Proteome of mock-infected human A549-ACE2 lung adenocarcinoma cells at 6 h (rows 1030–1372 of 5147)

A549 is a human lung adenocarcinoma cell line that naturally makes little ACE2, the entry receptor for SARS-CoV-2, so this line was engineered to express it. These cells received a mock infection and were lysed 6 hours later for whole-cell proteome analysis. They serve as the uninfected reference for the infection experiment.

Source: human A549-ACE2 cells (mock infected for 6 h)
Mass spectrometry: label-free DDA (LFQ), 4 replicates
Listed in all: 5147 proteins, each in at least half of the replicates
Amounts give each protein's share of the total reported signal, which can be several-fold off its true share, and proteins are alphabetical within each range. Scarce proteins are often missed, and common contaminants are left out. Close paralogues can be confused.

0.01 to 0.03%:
ACOT7 [O00154]; ACP1 [P24666]; ACSL3 [O95573]; ADI1 [Q9BV57]; ADK [P55263]; AGL [P35573]; AK1 [P00568]; ALDH2 [P05091]; AP1G1 [O43747]; AP2A1 [O95782]; AP3D1 [O14617]; ARPC2 [O15144]; ARPC3 [O15145]; ATP5MG [O75964]; ATP6V1B2 [P21281]; ATXN2L [Q8WWM7]; BAG2 [O95816]; BCAS2 [O75934]; BMS1 [Q14692]; BOP1 [Q14137]; CBX5 [P45973]; CCDC47 [Q96A33]; CDK4 [P11802]; CEBPZ [Q03701]; CHCHD3 [Q9NX63].
CHCHD5 [Q9BSY4]; CHERP [Q8IWX8]; CHMP4B [Q9H444]; CLINT1 [Q14677]; CLPB [Q9H078]; CLTA [P09496]; CNDP2 [Q96KP4]; CNP [P09543]; COMT [P21964]; COPE [O14579]; COPZ1 [P61923]; COTL1 [Q14019]; CPOX [P36551]; CPSF7 [Q8N684]; CRKL [P46109]; CRYZ [Q08257]; CTBP2 [P56545]; CUTA [O60888]; CYRIB [Q9NUQ9]; DAP3 [P51398]; DDX27 [Q96GQ7]; DDX47 [Q9H0S4]; DDX56 [Q9NY93]; DFFA [O00273]; DHX36 [Q9H2U1].
DLST [P36957]; DNAAF5 [Q86Y56]; DNAJB1 [P25685]; DNAJC9 [Q8WXX5]; DNPH1 [O43598]; DPP3 [Q9NY33]; DYNC1I2 [Q13409]; DYNLL1 [P63167]; DYNLRB1 [Q9NP97]; EBNA1BP2 [Q99848]; ECI1 [P42126]; EIF2B1 [Q14232]; EIF3J [O75822]; ELP1 [O95163]; EMC1 [Q8N766]; ENOPH1 [Q9UHY7]; ENSA [O43768]; EPB41 [P11171]; ERO1A [Q96HE7]; FAF2 [Q96CS3]; FANCI [Q9NVI1]; FTSJ3 [Q8IY81]; GAPVD1 [Q14C86]; GATD3 [P0DPI2]; GBF1 [Q92538].
GCC2 [Q8IWJ2]; GDI1 [P31150]; GEMIN5 [Q8TEQ6]; GLA [P06280]; GTPBP1 [O00178]; HACD3 [Q9P035]; HBS1L [Q9Y450]; HDGFL2 [Q7Z4V5]; HELLS [Q9NRZ9]; HM13 [Q8TCT9]; HMBS [P08397]; HMGA1 [P17096]; HMGN5 [P82970]; HNRNPH2 [P55795]; HP1BP3 [Q5SSJ5]; HSPA14 [Q0VDF9]; IDH2 [P48735]; IDH3B [O43837]; IGF2BP3 [O00425]; IK [Q13123]; IPO11 [Q9UI26]; IRF2BP2 [Q7Z5L9]; ITPA [Q9BY32]; KLC1 [Q07866]; KYNU [Q16719].
LAMP2 [P13473]; LBR [Q14739]; LRRC40 [Q9H9A6]; MAD2L1 [Q13257]; MANF [P55145]; MAPRE2 [Q15555]; MARCKS [P29966]; MAT2B [Q9NZL9]; MCFD2 [Q8NI22]; MPI [P34949]; MRE11 [P49959]; MRPS22 [P82650]; MTAP [Q13126]; MTDH [Q86UE4]; MYG1 [Q9HB07]; MYOF [Q9NZM1]; NAXE [Q8NCW5]; NCAPH [Q15003]; NCBP1 [Q09161]; NDUFA5 [Q16718]; NDUFS2 [O75306]; NDUFS3 [O75489]; NKRF [O15226]; NOC3L [Q8WTT2]; NOP14 [P78316].
NPLOC4 [Q8TAT6]; NRDC [O43847]; NSDHL [Q15738]; NUP214 [P35658]; NUP50 [Q9UKX7]; PAFAH1B1 [P43034]; PCBD1 [P61457]; PCNP [Q8WW12]; PDAP1 [Q13442]; PDXK [O00764]; PEPD [P12955]; PFDN6 [O15212]; PFKL [P17858]; PFN2 [P35080]; PGLS [O95336]; PGP [A6NDG6]; PHF6 [Q8IWS0]; PMPCA [Q10713]; PMPCB [O75439]; PNPT1 [Q8TCS8]; POLR1C [O15160]; POLR2A [P24928]; POR [P16435]; PPA2 [Q9H2U2]; PPAT [Q06203].
PPP2R2A [P63151]; PPP6R3 [Q5H9R7]; PREP [P48147]; PRKAR2A [P13861]; PSME2 [Q9UL46]; PTPN11 [Q06124]; PYCR2 [Q96C36]; RAB14 [P61106]; RAB2A [P61019]; RAC1 [P63000]; RALY [Q9UKM9]; RNF40 [O75150]; RPE [Q96AT9]; RPL36A [P83881]; RPRD1B [Q9NQG5]; RRP1 [P56182]; SART1 [O43290]; SART3 [Q15020]; SBDS [Q9Y3A5]; SCAMP3 [O14828]; SCFD1 [Q8WVM8]; SCP2 [P22307]; SEC13 [P55735]; SEC23A [Q15436]; SEC23IP [Q9Y6Y8].
SEPTIN11 [Q9NVA2]; SF3A2 [Q15428]; SF3B4 [Q15427]; SGTA [O43765]; SNRNP40 [Q96DI7]; SNX5 [Q9Y5X3]; SPART [Q8N0X7]; SRI [P30626]; SRPK1 [Q96SB4]; SRSF10 [O75494]; SRSF11 [Q05519]; STAT1 [P42224]; SUCLG2 [Q96I99]; SUPT6H [Q7KZ85]; TBL3 [Q12788]; TBRG4 [Q969Z0]; TCEA1 [P23193]; THOC2 [Q8NI27]; THOP1 [P52888]; TIAL1 [Q01085]; TIMM50 [Q3ZCQ8]; TIMM8B [Q9Y5J9]; TJP1 [Q07157]; TMED2 [Q15363]; TMED9 [Q9BVK6].
TMX1 [Q9H3N1]; TNPO3 [Q9Y5L0]; TOMM20 [Q15388]; TOMM34 [Q15785]; TOP2B [Q02880]; TRMT112 [Q9UI30]; TSFM [P43897]; TSR1 [Q2NL82]; TUBA4A [P68366]; TWF2 [Q6IBS0]; TYMS [P04818]; UBE2C [O00762]; UBE2D3/UBE2D2 [P61077]; UBQLN1 [Q9UMX0]; UBQLN4 [Q9NRR5]; UBR4 [Q5T4S7]; UCHL3 [P15374]; UCHL5 [Q9Y5K5]; UGGT1 [Q9NYU2]; UHRF1 [Q96T88]; UQCRH/UQCRHL [P07919]; UTP14A [Q9BVJ6]; VPS26A [O75436]; VRK1 [Q99986]; WDR43 [Q15061].
XPNPEP1 [Q9NQW7]; XPOT [O43592]; ZC3H15 [Q8WU90]; ZC3HAV1 [Q7Z2W4]; ZFR [Q96KR1].

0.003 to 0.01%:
AAMP [Q13685]; ABCD3 [P28288]; ABHD10 [Q9NUJ1]; ACBD3 [Q9H3P7]; ACTL6A [O96019]; AIP [O00170]; AP2B1 [P63010]; AP3B1 [O00203]; APMAP [Q9HDC9]; BASP1 [P80723]; BLMH [Q13867]; BPNT1 [O95861]; BRD2 [P25440]; CALD1 [Q05682]; CCDC6 [Q16204]; CDC123 [O75794]; CDC73 [Q6P1J9]; CDK12 [Q9NYV4]; COPG2 [Q9UBF2]; COX17 [Q14061]; CSNK2A2 [P19784]; CTNNB1 [P35222]; DBNL [Q9UJU6].
DDX23 [Q9BUQ8]; DDX54 [Q8TDD1]; DENR [O43583]; DHFR [P00374]; DNAJA3 [Q96EY1]; DNAJB12 [Q9NXW2]; EFHD2 [Q96C19]; ERLIN2 [O94905]; FXR1 [P51114]; GOLGB1 [Q14789]; GPATCH4 [Q5T3I0]; GSS [P48637]; HDHD5 [Q9BXW7]; HECTD1 [Q9ULT8]; HK2 [P52789]; HSPBP1 [Q9NZL4]; HYPK [Q9NX55]; KPNA1 [P52294]; LRRFIP1 [Q32MZ4]; MACROH2A2 [Q9P0M6]; MRPS27 [Q92552]; MTX2 [O75431]; NHERF1 [O14745].
NIPSNAP1 [Q9BPW8]; NOC2L [Q9Y3T9]; NOC4L [Q9BVI4]; NUCB1 [Q02818]; NUP210 [Q8TEM1]; PACSIN2 [Q9UNF0]; PDLIM5 [Q96HC4]; PDS5A [Q29RF7]; PDS5B [Q9NTI5]; PFDN1 [O60925]; PGAM5 [Q96HS1]; POLR2C [P19387]; POP1 [Q99575]; PPIF [P30405]; PPIL4 [Q8WUA2]; PPME1 [Q9Y570]; PPP1R7 [Q15435]; PPP1R8 [Q12972]; PRKAR1A [P10644]; PRPF4 [O43172]; PRPS2 [P11908]; PRPSAP2 [O60256]; PTGR1 [Q14914].
PTRHD1 [Q6GMV3]; QKI [Q96PU8]; RAB10 [P61026]; RAB6A [P20340]; RBM26 [Q5T8P6]; RBM28 [Q9NW13]; RECQL [P46063]; RPAP3 [Q9H6T3]; RPF2 [Q9H7B2]; RSU1 [Q15404]; RTTN [Q86VV8]; S100A10 [P60903]; SCD [O00767]; SCRIB [Q14160]; SDHB [P21912]; SEC61A1/SEC61A2 [P61619]; SEPHS1 [P49903]; SERPINB6 [P35237]; SF3B6 [Q9Y3B4]; SNX3 [O60493]; SRRM1 [Q8IYB3]; SSR1 [P43307]; STK26 [Q9P289].
SUCLA2 [Q9P2R7]; SUCLG1 [P53597]; TMEM43 [Q9BTV4]; TMOD3 [Q9NYL9]; TOR1AIP1 [Q5JTV8]; TP53 [P04637]; TPD52 [P55327]; TRA2A [Q13595]; TTC1 [Q99614]; TUBB3 [Q13509]; UBA5 [Q9GZZ9]; UBE2S [Q16763]; UFM1 [P61960]; USP10 [Q14694]; UTP20 [O75691]; VPS29 [Q9UBQ0]; VPS4A [Q9UN37]; WDR12 [Q9GZL7]; WDR3 [Q9UNX4]; WDR36 [Q8NI36]; ZMPSTE24 [O75844].